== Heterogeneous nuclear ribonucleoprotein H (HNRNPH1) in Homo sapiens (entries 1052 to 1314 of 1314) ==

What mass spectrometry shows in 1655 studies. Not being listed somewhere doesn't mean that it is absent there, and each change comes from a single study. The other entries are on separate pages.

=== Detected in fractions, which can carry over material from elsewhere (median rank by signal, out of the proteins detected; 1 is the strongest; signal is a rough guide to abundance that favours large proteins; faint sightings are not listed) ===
skin, soluble ECM extract  #180 of 700 (1 study)
NCCIT cells, membranes  #390 of 3400 (1 study)
MDA-MB-231 cells, membranes  #440 of 4300 (1 study)
iPSC-derived cardiac fibroblast matrix, decellularized extracellular matrix  #520 of 5700 (1 study)
virions (Human betaherpesvirus 5 with Homo sapiens)  #330 of 2300 (2 studies, 310 to 350)
activated naive B cells, cytoplasm  #160 of 560 (1 study)
MDA-MB-231 cells, sheddome supernatant  #320 of 2100 (1 study)
H522 cells, culture medium  #250 of 1300 (1 study)
Huh7 cells, polysomes  #230 of 990 (1 study)
Huh7 cells, polysomes (Homo sapiens with Zika virus)  #220 of 960 (1 study)
SW480 cells, culture medium  #440 of 3700 (2 studies, 350 to 530)
MIA PaCa-2 cells, culture medium  #380 of 2600 (2 studies, 240 to 520)
HAP1 cells, mitochondria  #390 of 2700 (1 study)
neuroblastoma tumoroids, culture medium  #260 of 1200 (1 study)
U937 cells, culture medium  #350 of 2100 (1 study)
umbilical vein endothelial cells, mitochondria (Homo sapiens with Acinetobacter baumannii)  #390 of 2600 (1 study)
N/TERT keratinocytes, cell surface  #410 of 2800 (1 study)
COLO 205 cells, extracellular vesicles  #360 of 2100 (1 study)
glomerulus, extracellular matrix-enriched fraction  #260 of 1100 (1 study)
SW480 cells, extracellular vesicles  #350 of 2000 (1 study)
Caco-2 cells, culture medium  #370 of 2200 (1 study)
SW1573 cells, culture medium  #250 of 970 (1 study)
MDA-MB-468 cells, culture medium  #400 of 2400 (1 study)
LoVo cells, extracellular vesicles  #370 of 2000 (1 study)
MIHA cells, extracellular vesicles  #350 of 1800 (1 study)
HCT116 cells, extracellular vesicles  #360 of 1800 (1 study)
breast cancer cell lines, culture medium  #320 of 1500 (1 study)
HT-29 cells, culture medium  #400 of 2200 (1 study)
NLF cells, plasma membrane  #570 of 4300 (1 study)
NBL-S cells, plasma membrane  #600 of 4800 (1 study)
aorta, whole extract  #390 of 2000 (1 study)
Huh7 cells, polysomes (Homo sapiens with Dengue virus)  #260 of 880 (1 study)
H1703 cells, culture medium  #290 of 1100 (1 study)
gastric mucus, mucus  #280 of 970 (1 study)
LoVo cells, culture medium  #410 of 2100 (1 study)
BJ fibroblasts, protein aggregates  #340 of 1500 (1 study)
C-33 A cells, cytoplasm  #430 of 2300 (1 study)
fibroblasts, mitochondria  #440 of 2300 (1 study)
Caco-2 cells, extracellular vesicles  #370 of 1700 (1 study)
SiHa cells, cytoplasm  #420 of 2200 (1 study)
trophectoderm stem cells, nanovesicles  #420 of 2100 (1 study)
placenta, extracellular matrix  #310 of 1100 (1 study)
RPE-1 cells, cell-derived extracellular matrix  #330 of 1200 (1 study)
SH-SY5Y cells, plasma membrane  #640 of 4600 (1 study)
HCT116 cells, culture medium  #460 of 2400 (2 studies, 350 to 580)
cerebral organoids, extracellular vesicles  #340 of 1300 (1 study)
brain microvascular endothelial cells, extracellular vesicles  #450 of 2200 (2 studies, 430 to 470)
MDA-MB-231 cells, culture medium  #510 of 2700 (1 study)
pancreatic cancer cell lines, cell surface  #580 of 3600 (1 study)
HepG2 cells, mitochondria  #400 of 1700 (1 study)
brain, extracellular matrix  #350 of 1200 (1 study)
U2OS cells, mitochondrial membranes  #600 of 3600 (1 study)
IMR-5 cells, plasma membrane  #680 of 4500 (1 study)
PC-3 cells, membranes  #700 of 4600 (1 study)
neuroblastoma xenograft, plasma membrane  #680 of 4300 (1 study)
COLO 205 cells, culture medium  #500 of 2200 (1 study)
SUIT-2 cells, culture medium  #460 of 1900 (1 study)
U2OS cells, mitochondria-enriched membranes  #670 of 3900 (1 study)
substantia nigra, neuromelanin granules  #450 of 1800 (1 study)
NB-EBC1 cells, plasma membrane  #770 of 5000 (1 study)
MDA-MB-231 cells, extracellular vesicles  #480 of 1900 (2 studies, 440 to 500)
HIPEC cells, extracellular vesicles (Homo sapiens with Human betaherpesvirus 5)  #520 of 2300 (1 study)
retina, lysis buffer extract  #720 of 4400 (1 study)
HT-29 cells, extracellular vesicles  #530 of 2300 (1 study)
SH-SY5Y cells, mitochondria  #600 of 3000 (1 study)
KM12L4a cells, culture medium  #580 of 2700 (1 study)
induced pluripotent stem cells, mitochondria-enriched membranes  #640 of 3300 (1 study)
HEK293 cells, mitochondria  #650 of 3400 (5 studies, 190 to 1900)
iPSC-derived astrocytes, extracellular vesicles (Homo sapiens with JC polyomavirus)  #700 of 3600 (1 study)
SK-BR-3 cells, membranes  #590 of 2500 (1 study)
JEG-3 cells, extracellular vesicles  #480 of 1600 (1 study)
SK-N-BE(2)-C cells, plasma membrane  #840 of 4900 (1 study)
pancreatic ductal adenocarcinoma cells, secretome  #670 of 3100 (1 study)
3D bone model, culture medium  #580 of 2300 (1 study)
iPSC-derived motor neurons, synaptosomes  #700 of 3300 (1 study)
MOLM-14 cells, extracellular vesicles  #660 of 2800 (1 study)
HIPEC cells, extracellular vesicles  #590 of 2200 (1 study)
HEK293T cells, extracellular vesicles  #590 of 2100 (3 studies, 540 to 940)
liver, RIPA-soluble fraction  #630 of 2200 (1 study)
HEK293T cells, mitochondria  #700 of 2700 (1 study)
bronchial epithelial cells, mucus  #900 of 4000 (1 study)
vascular smooth muscle cells, extracellular vesicles  #900 of 3900 (1 study)
Kelly cells, plasma membrane  #840 of 3400 (1 study)
BxPC-3 cells, culture medium  #730 of 2600 (1 study)
nasal epithelial cells, mucus  #910 of 4000 (1 study)
HEK293 cells, soluble fraction  #950 of 4300 (1 study)
SK-N-AS cells, plasma membrane  #960 of 4400 (1 study)
ASC52telo cells, extracellular vesicles  #890 of 3700 (1 study)
K562 cells, NP-40-soluble fraction  #1100 of 5400 (1 study)
angular gyrus, sarkosyl-insoluble fraction  #1300 of 7500 (1 study)
SHEP21N cells, membranes  #950 of 3200 (1 study)
iPSC-derived astrocytes, extracellular vesicles  #1100 of 3600 (1 study)
retina, RIPA buffer extract  #1200 of 4600 (1 study)
fibroblasts, cytosol  #1400 of 6100 (1 study)
pancreatic cancer cell lines, culture medium  #1200 of 4100 (1 study)
fibroblasts, organelles  #1500 of 6700 (1 study)
fibroblasts, organelles (Homo sapiens with Murine respirovirus)  #1600 of 6700 (1 study)
fibroblasts, cytosol (Homo sapiens with Murine respirovirus)  #1500 of 5900 (1 study)
A549 cells, early endosomes (Homo sapiens with Influenza A virus)  #1900 of 7400 (1 study)
Huh7 cells, cytoplasm  #1700 of 5700 (1 study)

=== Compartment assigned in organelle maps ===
nucleus  U2OS cells, MRC-5 cells, fibroblasts, HEK293 cells, SGBS preadipocytes, THP-1 cells, HCT116 cells, CFBE41o- cells

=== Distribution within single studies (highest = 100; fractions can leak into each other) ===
bone cancer cell lines 100, endometrium cancer cell lines 83, haematopoietic and lymphoid cancer cell lines 81, esophagus cancer cell lines 69, down to thyroid cancer cells 38
embryoid bodies 100, induced pluripotent stem cells 76, foreskin fibroblasts 49
RS4;11 cells cell surface 100, EBV B lymphoblastoid cells cell surface 74, REH cells cell surface 73, BEL-1 cells cell surface 49, down to TOM-1 cells cell surface 32
epidermis 100, stratum corneum 79, dermis 26, subcutis 19
KYSE-270 cells 100, SU.86.86 cells 78, COR-L24 cells 42, TT cells 39
embryonic stem cells 100, 2102Ep cells 92, foreskin fibroblasts 44
cerebral cortex 100, cerebellar cortex 73, striatum 64, medial ganglionic eminence 56, down to spinal cord 35
induced pluripotent stem cells 100, iPSC-derived endothelial cells 41, HUVEC 28
fractions of trophectoderm stem cells: whole 100, nanovesicles 35, extracellular vesicles 3
stromal vascular fraction 100, white adipose tissue 61, adipocytes 33
HEK293T cells 100, HCT116 cells 79, U2OS cells 59, RPE1 cells 55
LPS141 cells 100, K562 cells 92, A431 cells 83, Jurkat cells 80, down to NCI-H1975 cells 45
MIA PaCa-2 cells 100, SW1990 cells 84, HPAC cells 65, AsPC-1 cells 49, down to PANC-1 cells 41
PANC-1 and stellate cell co-culture 100, PANC-1 cells 97, pancreatic stellate cells 46
KURAMOCHI cells 100, IGROV1 cells 86, JHOC-5 cells 83, A2780 cells 77, down to CaOV3 cells 39
reticulocytes 100, bone marrow reticulocytes 91, red blood cells 21
fractions of neural stem cells: nucleus 100, whole 47, cytosol 38
fractions of HEK293T cells: microsomes 100, whole 85, REEP5-positive ER membrane vesicles 48
fractions of aorta: whole extract 100, anion exchange late peak 41, heparin cation exchange peak 34
fractions of MDA-MB-231 cells: small extracellular vesicles 100, blebbisomes 54, large extracellular vesicles 44, motile vesicles 31

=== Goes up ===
HIV-1 and SARS-CoV-2 co-infection vs mock — primary human brain astrocytes cultured from healthy cortical tissue — 1.5-fold (n=3)
7 days storage vs immediate processing, citrate tube — large extracellular vesicles isolated from blood plasma of healthy adults — quantified only in Citrate 7 d (n=3)
50 µM morphine (24 h) vs untreated — extracellular vesicles released by primary human brain microvascular endothelial cells grown in culture — 2-fold (n=3)
development group (neonates and infants) vs children and adults — brain microvessels isolated from post-mortem human cortex — 1.6-fold (n=10)
Httex1 72Q vs Httex1 16Q — urea-soluble insoluble fraction of human HEK293 cells transfected with huntingtin exon 1 constructs — 3.7-fold (n=3)
GTPBP8 knockout vs wild type — mitochondria isolated from human HEK293 cells — 1.8-fold (n=3)
narciclasine (24 h) vs DMSO — human HMC3 microglial cells — 1.5-fold (n=3)
iPSC 201B7 vs parental dermal fibroblasts — human induced pluripotent stem cells 201B7 vs human dermal fibroblasts HDF1388 in culture — 8.6-fold (n=3)
JC polyomavirus infection (day 14) vs mock infection — small extracellular vesicles from the supernatant of human iPSC-derived astrocytes — 2-fold (n=4)
JC polyomavirus infection (day 21) vs mock infection — small extracellular vesicles from the supernatant of human iPSC-derived astrocytes — 3-fold (n=4)
JC polyomavirus infection (day 28) vs mock infection — small extracellular vesicles from the supernatant of human iPSC-derived astrocytes — 3.6-fold (n=4)
TNFα and IL-1β stimulation (14 days) vs unstimulated — small extracellular vesicles from the supernatant of human iPSC-derived astrocytes — 3-fold (n=5)
day 5 vs day 0 of doxycycline-induced NGN3 differentiation — human NGN3-inducible iPSC-derived neurons (NGN3m line) differentiated in culture — 2.2-fold (n=3)
day 5 vs day 3 of doxycycline-induced NGN3 differentiation — human NGN3-inducible iPSC-derived neurons (NGN3m line) differentiated in culture — 1.5-fold (n=3)
hepatocellular carcinoma tumor vs adjacent non-tumor tissue — liver tissue from patients with hepatocellular carcinoma — 1.5-fold (n=124)
lymphocyte-rich hepatocellular carcinoma vs adjacent normal tissue — formalin-fixed paraffin-embedded liver tissue from patients with hepatocellular carcinoma — 1.5-fold (n=13)
severe alcohol-related hepatitis vs healthy liver — RIPA-soluble protein fraction of human liver tissue — 1.5-fold (n=11)
acinar cell carcinoma vs normal — formalin-fixed paraffin-embedded pancreas tissue from people — 1.9-fold (n=9)
pancreatoblastoma vs normal — formalin-fixed paraffin-embedded pancreas tissue from people — 2.1-fold (n=9)
PDGFB vs DMSO — conditioned medium of human pancreatic stellate cells — 1.8-fold (n=3)
SHP099 vs DMSO — conditioned medium of human pancreatic stellate cells — 1.9-fold (n=3)
synovial sarcoma vs undifferentiated pleomorphic sarcoma — formalin-fixed paraffin-embedded soft tissue sarcoma tumours from patients — 2.3-fold (n=8)
oxaliplatin vs untreated, both with OGT knockdown — human SW620 colorectal cancer cells — 1.7-fold (n=3)
TNF plus Smac mimetic plus IDN-6556 (3 h) vs untreated — culture supernatant of human U937 cells — 2.8-fold (n=4)
IDN-6556 added to TNF plus Smac mimetic (3 h) — culture supernatant of human U937 cells — 1.8-fold (n=4)
TNF plus Smac mimetic plus IDN-6556 (7 h) vs untreated — culture supernatant of human U937 cells — 2.7-fold (n=4)
reconditioning with whole blood vs decellularized — tissue-engineered human veins — 1.6-fold (n=15)

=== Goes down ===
dBET6-resistant vs parental — human A1847 ovarian cancer cells — 1.5-fold (n=4)
c9+FTLD-TDP vs healthy control — brain tissue from human donors — 1.8-fold (n=10)
STM METTL3 inhibitor vs DMSO — cultured human cells — 1.3-fold (n=4)
conversion into adipocyte-like cells vs non-converted fibroblasts — normal human dermal fibroblasts cultured in vitro — 1.7-fold (n=6)
120 days of differentiation vs undifferentiated stem cells — human neocortex-derived neuroepithelial stem cell cultures — 4.4-fold (n=2)
Alzheimer's disease (Braak 4-6) vs non-demented controls (Braak 0-3) — frontal cortex tissue homogenates from human donors — 1.5-fold (n=30)
cerebral amyloid angiopathy vs non-demented controls (Braak 0-3) — frontal cortex tissue homogenates from human donors — 1.8-fold (n=5)
day 12 of hepatogenic differentiation vs day 0 undifferentiated — human induced pluripotent stem cells undergoing hepatogenic differentiation — 1.9-fold (n=4)
day 12 of HC3X differentiation vs day 0 undifferentiated — human induced pluripotent stem cells undergoing hepatogenic differentiation — 2.7-fold (n=4)
day 20 of HC3X differentiation vs day 0 undifferentiated — human induced pluripotent stem cells undergoing hepatogenic differentiation — 3.4-fold (n=4)
ionizing radiation-induced senescence vs proliferating cells — human hTERT RPE-1 retinal pigment epithelial cells — 2.7-fold (n=4)
replicative senescent vs proliferative — NP-40-insoluble fraction of human IMR90 lung fibroblasts — 1.7-fold (n=4)
replicative senescent vs proliferative, both ATP-supplemented — NP-40-insoluble fraction of human IMR90 lung fibroblasts — 1.6-fold (n=4)
Ngn2-induced neurons (18 days) vs hiPSCs — human hiPSC-derived Ngn2-induced neurons vs human hiPSCs — 1.8-fold (n=2)
day 2 vs day 0 of neuronal differentiation — H9 human embryonic stem cells differentiating into induced neurons by NGN2 induction — 1.3-fold (n=2)
day 40 neurons vs undifferentiated iPSCs — human iPSC-derived NGN2-induced glial-free excitatory neurons (igNeurons) differentiated from iPSCs — 3.7-fold (n=3)
day 60 vs day 5 of maturation, wild type — human iPSC-derived cardiomyocytes — 2.2-fold (n=3)
day 60 vs day 5 of maturation, cTnC D65A mutant — human iPSC-derived cardiomyocytes — 2.8-fold (n=3)
iPSC-derived endothelial cells (day 21) vs undifferentiated iPSCs — human iPSC-derived endothelial cells vs human induced pluripotent stem cells — 2.3-fold (n=3)
day 17 of differentiation vs day 0 — human induced pluripotent stem cells differentiated into keratinocytes in culture — 1.5-fold (n=5)
day 28 of neuronal differentiation vs undifferentiated iPSCs — human KOLF2.1J iPSCs differentiated into neurons in culture — 1.6-fold (n=5)
day 21 of differentiation vs day 0 iPSCs — human Ff-I01 iPSCs differentiated into hepatocyte-like cells in 2D culture — 2.4-fold (n=3)
heat shock (1 h recovery) vs mock shock — NP-40-soluble proteins of human K562 cells — 1.3-fold (n=3)
MYLIP knockdown vs non-targeting control — lysosomes isolated by Lyso-IP from human K562 CRISPRi cells (total lysosomal extract) — 1.5-fold (n=3)
ATP6V1E1 knockdown vs non-targeting control — lysosomes isolated by Lyso-IP from human K562 CRISPRi cells (total lysosomal extract) — 2.3-fold (n=3)
100 nM CG-428 (2 h) vs DMSO — human KM-12 colorectal cancer cells — 1.6-fold (n=3)
differentiation day 4 (96 h) vs proliferating myoblasts (day -1) — immortalized human KM155C25 skeletal muscle satellite cells — 1.4-fold (n=3)
M1 macrophages vs monocytes — monocyte-derived myeloid cells from healthy human blood donors vs monocytes from healthy human blood donors — 1.8-fold (n=3)
M2 macrophages vs monocytes — monocyte-derived myeloid cells from healthy human blood donors vs monocytes from healthy human blood donors — 1.9-fold (n=3)
palbociclib (7 days) vs DMSO, in serum-containing medium — human MDA-MB-231 breast cancer cells — 1.8-fold (n=2)
palbociclib (7 days) vs DMSO, serum-free medium for the last 24 h — human MDA-MB-231 breast cancer cells — 1.6-fold (n=3)
CPYPP (10 µM, 24 h) vs untreated — human MDA-MB-435 cells — 1.5-fold (n=2)
interferon gamma (M1 polarisation) vs M-CSF-only control — surface proteins of human monocyte-derived macrophages differentiated in culture from CD14+ blood monocytes — 2.7-fold (n=2)
day 10 vs day 1 of differentiation, without IGF1 — primary human myotubes differentiated in culture from skeletal muscle myoblasts in serum-free medium — 1.6-fold (n=4)
day 10 vs day 1 of differentiation, with IGF1 — primary human myotubes differentiated in culture from skeletal muscle myoblasts in serum-free medium — 1.8-fold (n=4)
day 59 duct-like organoids vs day 13 pancreatic progenitors — pancreatic cells differentiated in vitro from human embryonic stem cell line HUES8 — 1.4-fold (n=3)
erythrocytes vs circulating reticulocytes — human erythrocytes isolated from peripheral blood vs human circulating reticulocytes isolated from peripheral blood — 4.6-fold (n=4)
day 8 vs day 0 of neuronal induction, 2D culture — human ReNcell neural stem cells differentiated into neurons — 1.4-fold (n=2)
day 18 vs day 0 of neuronal induction, 2D culture — human ReNcell neural stem cells differentiated into neurons — 1.7-fold (n=2)
palbociclib 6 days vs 2 days — human RPE1 cells arrested in G1 with palbociclib — 1.3-fold (n=3)
palbociclib alone (enlarged) vs palbociclib plus Torin1 for 6 days — human RPE1 cells arrested in G1 with palbociclib — 1.3-fold (n=3)
differentiation for 10 days vs undifferentiated, wild type — human SH-SY5Y neuroblastoma cells — 1.8-fold (n=3)
abrocitinib 4 weeks vs before treatment, lesional skin — skin tape strips from adults with moderate-to-severe atopic dermatitis, abrocitinib arm — 1.7-fold (n=11)
DON plus prostratin vs untreated — human U1 promonocytic cells latently infected with HIV-1 — 1.4-fold (n=3)
temozolomide for 6 days vs untreated — human U251 glioblastoma cells under continuous temozolomide treatment — 1.5-fold (n=5)
aging vs control — human WI-38 fibroblast cells — 2.2-fold

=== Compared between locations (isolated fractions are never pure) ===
embryonal carcinoma cells vs foreskin fibroblasts — Homo sapiens — 2-fold higher (n=3)
primary adipocytes vs stromal vascular fraction — Homo sapiens — 3-fold lower (n=7)
anion exchange late peak vs protein extract — guanidine-HCl extracts of thoracic aortic aneurysm tissue from patients — 2.4-fold lower (n=4)
heparin cation exchange peak vs protein extract — guanidine-HCl extracts of thoracic aortic aneurysm tissue from patients — 2.8-fold lower (n=4)
nucleus vs cytosol, resting cells — Homo sapiens CD4+ T cells — 3-fold higher (n=3)
membrane/organelle fraction vs cytosol, resting cells — Homo sapiens CD4+ T cells — 1.6-fold lower (n=3)
isolated cerebral vessels vs bulk cortical tissue — cortical brain tissue of healthy adult humans — 1.8-fold higher (n=4)
nucleus vs cytoplasm in mock-infected cells — Homo sapiens cultured cells — 39-fold higher (n=4)
embryonic stem cells vs foreskin fibroblasts — Homo sapiens — 2.3-fold higher (n=3)
FOXJ1-positive vs FOXJ1-negative epithelium — laser-microdissected epithelial cells from human fallopian tube lesions and high-grade serous carcinoma — 1.5-fold lower (n=25)
fibroblasts vs iPSCs — Homo sapiens — 1.5-fold lower (n=3)
foreskin fibroblasts vs H9 embryonic stem cells — Homo sapiens — 1.4-fold lower (n=3)
nuclear vs cytoplasmic fraction, mock-infected — Homo sapiens foreskin fibroblasts — 8.4-fold higher (n=3)
plasma membrane vs crude membrane in HBMEC/ciB cells — Homo sapiens HBMEC/ciB cells — 1.6-fold lower (n=3)
plasma membrane vs crude membrane in hCMEC/D3 cells — Homo sapiens hCMEC/D3 cells — 1.9-fold lower (n=3)
nuclear fraction vs cytoplasmic fraction — Homo sapiens HEK293F cells — 17-fold higher (n=4)
HT-29 cells vs iPSCs — Homo sapiens — 1.5-fold lower (n=3)
HUVECs vs iPSCs — Homo sapiens — 2.9-fold lower (n=3)
neurites vs somata, wild-type ZNF804A — Homo sapiens iPSC-derived cortical neurons — 2.4-fold lower (n=5)
100,000 g pellet vs 10,000 g pellet — extracellular vesicles from conditioned medium of human Jurkat cells — 1.9-fold lower (n=3)
KURAMOCHI vs NIHOVCAR3 cells — Homo sapiens — 1.6-fold higher (n=6)
KURAMOCHI vs CAOV3 cells — Homo sapiens — 2.3-fold higher (n=6)
CD44-negative GLAST-negative oligodendrocyte-like cells vs CD44-positive GLAST-positive astrocyte-like cells — sorted cells of the IDH1-mutant astrocytoma-derived line LGG275 after growth factor withdrawal — 1.8-fold higher (n=3)
liver sinusoidal endothelial cells vs hepatocytes — Homo sapiens — 1.7-fold higher (n=3)
MoVes vs small EVs — extracellular vesicles from human MDA-MB-231 breast cancer cells — 3-fold lower (n=3)
nucleus vs whole cell input — human neural stem cells — 2.1-fold higher (n=4)
nucleus vs cytosol — human neural stem cells — 2.6-fold higher (n=4)
stroma vs tumor epithelium — Homo sapiens — 1.6-fold lower (n=15)
RKO cells vs iPSCs — Homo sapiens — 1.5-fold lower (n=3)
SCC-25 cells vs HSC-6 cells — Homo sapiens — 1.6-fold lower (n=3)
skull vs pelvis — Homo sapiens — 1.6-fold lower (n=15)
tumor cell compartment vs stroma compartment, primary tumor — Homo sapiens — 2.2-fold higher (n=12)
spinal cord vs cerebral cortex — formalin-fixed paraffin-embedded mid-gestation human fetal brain tissue (14-16 gestational weeks) — 3-fold lower (n=6)
small extracellular vesicles vs cell lysate — human SW480 colorectal cancer cells — 68-fold lower (n=3)
large extracellular vesicles vs cell lysate — human SW480 colorectal cancer cells — 62-fold lower (n=3)
small membrane-bound remnants vs cell lysate — human SW480 colorectal cancer cells — 4.2-fold lower (n=3)
large extracellular vesicles vs cell lysate — human SW620 colorectal cancer cells — 27-fold lower (n=3)
small membrane-bound remnants vs cell lysate — human SW620 colorectal cancer cells — 4.5-fold lower (n=3)
extruded nanovesicles vs whole cell lysate — Homo sapiens trophectoderm stem cells — 3.4-fold lower (n=5)
extracellular vesicles vs whole cell lysate — Homo sapiens trophectoderm stem cells — 25-fold lower (n=6)
whole adipose tissue vs stromal vascular fraction — Homo sapiens — 1.6-fold lower (n=7)

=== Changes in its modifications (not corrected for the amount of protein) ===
K35 acetylation (P31943): HDAC3 knockout with catalytically inactive HDAC3 vs wild type — human HAP1 cells — 1.4-fold higher (n=3)
S104 phosphorylation (P31943): CRP-XL (10 µg/ml, 5 min) vs resting — washed blood platelets from healthy adult volunteers — 1.8-fold higher (n=5)
S104 phosphorylation (P31943): activation for 6 h vs unstimulated — human Jurkat T cells — 2.1-fold higher (n=3)
S104 phosphorylation (P31943): activation for 18 h vs unstimulated — human Jurkat T cells — 1.9-fold higher (n=3)
S104 phosphorylation (P31943): copanlisib plus subasumstat (24 h) vs vehicle control (24 h) — human pancreatic ductal adenocarcinoma cells — 1.5-fold higher (n=3)
S104 phosphorylation (P31943): 2 µM rosiglitazone vs solvent control — differentiated human SGBS adipocytes at day 12 — 2-fold higher (n=4)
S104 phosphorylation (P31943): differentiated adipocytes (solvent) vs preadipocytes — differentiated human SGBS adipocytes at day 12 vs human SGBS preadipocytes — 1.8-fold lower (n=4)
S104 phosphorylation (P31943): 4 days vs 0 min of differentiation — human pluripotent stem cells differentiating into cerebral organoids — 1.4-fold higher (n=4)
S104 phosphorylation (P31943): 8 days vs 0 min of differentiation — human pluripotent stem cells differentiating into cerebral organoids — 1.4-fold higher (n=4)
S21 phosphorylation (P31943): 30 min anti-IgM stimulation vs unstimulated, both with DMSO solvent — human BL-2 Burkitt lymphoma cells — 1.7-fold higher (n=2)
S21 phosphorylation (P31943): activation for 18 h vs unstimulated — human Jurkat T cells — 2.8-fold higher (n=3)
S23 phosphorylation (P31943): ARS-1620 (24 h) vs DMSO — human MIA PaCa-2 pancreatic cancer cells grown in 3D ultra-low adherence culture — 5.4-fold higher (n=3)
S23 phosphorylation (P31943): MRTX1257 (24 h) vs DMSO — human MIA PaCa-2 pancreatic cancer cells — 2.4-fold higher (n=4)
S23 phosphorylation (P31943): 10% serum (10 min) vs untreated — human ML-1 cells — 1.7-fold lower (n=4)
S272 phosphorylation (P31943): copanlisib plus subasumstat (24 h) vs vehicle control (24 h) — human pancreatic ductal adenocarcinoma cells — 1.5-fold higher (n=3)
S368 phosphorylation (P31943): 10% serum (10 min) vs untreated — human ML-1 cells — 12-fold higher (n=4)
S54 phosphorylation (P31943): copanlisib (24 h) vs vehicle control (24 h) — human pancreatic ductal adenocarcinoma cells — 2.5-fold higher (n=3)
S54 phosphorylation (P31943): copanlisib plus subasumstat (24 h) vs vehicle control (24 h) — human pancreatic ductal adenocarcinoma cells — 2.3-fold higher (n=3)
S63 phosphorylation (P31943): USP7 inhibitor (4 h) vs untreated — human retinal pigment epithelial cells — 1.7-fold higher (n=2)
T100 phosphorylation (P31943): 2 µM rosiglitazone vs solvent control — differentiated human SGBS adipocytes at day 12 — 2-fold higher (n=4)
T100 phosphorylation (P31943): differentiated adipocytes (solvent) vs preadipocytes — differentiated human SGBS adipocytes at day 12 vs human SGBS preadipocytes — 2.2-fold lower (n=4)
T107 phosphorylation (P31943): 2 µM rosiglitazone vs solvent control — differentiated human SGBS adipocytes at day 12 — 2-fold higher (n=4)
T107 phosphorylation (P31943): differentiated adipocytes (solvent) vs preadipocytes — differentiated human SGBS adipocytes at day 12 vs human SGBS preadipocytes — 1.8-fold lower (n=4)
T107 phosphorylation (P31943): 4 days vs 0 min of differentiation — human pluripotent stem cells differentiating into cerebral organoids — 1.7-fold higher (n=4)
T107 phosphorylation (P31943): 8 days vs 0 min of differentiation — human pluripotent stem cells differentiating into cerebral organoids — 1.9-fold higher (n=4)
Y276 phosphorylation (P31943): regorafenib, selumetinib, vemurafenib and GDC-0994 combination vs vehicle — human SW620 colorectal carcinoma cells — 2.3-fold higher (n=2)
Y372 phosphotyrosine (P31943): pirtobrutinib vs DMSO in wild-type BTK cells — human TMD8 lymphoma cells expressing BTK — 1.4-fold lower (n=2)
Y372 phosphotyrosine (P31943): pirtobrutinib vs DMSO in BTK L528W cells — human TMD8 lymphoma cells expressing BTK — 1.5-fold lower (n=3)